DNA ligase 1 (I79_006356), Cricetulus griseus

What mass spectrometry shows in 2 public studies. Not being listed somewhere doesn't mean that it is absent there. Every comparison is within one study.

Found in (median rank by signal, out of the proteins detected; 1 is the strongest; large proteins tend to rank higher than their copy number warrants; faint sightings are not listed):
* CHO-K1 cells  #2000 of 5000 (2 studies, 1700 to 2400)
* CHO-K1GS cells  #2500 of 4700 (1 study)

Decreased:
* stationary phase (168 h) vs exponential growth phase (96 h) — non-antibody-producing CHO-K1GS cells grown in shake-flask culture — 2× (n=4)